**OSK1 Serine/threonine protein kinase OSK1 in Oryza sativa**

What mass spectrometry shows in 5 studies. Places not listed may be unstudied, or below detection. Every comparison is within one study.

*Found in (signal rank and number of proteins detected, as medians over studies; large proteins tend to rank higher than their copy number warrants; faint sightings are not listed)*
- leaf (Oryza sativa with Magnaporthe oryzae) | no. 1000 of 2300 (1 study)
- leaf | no. 2000 of 6200 (5 studies, 950 to 2700)
- seed | no. 2400 of 6000 (1 study)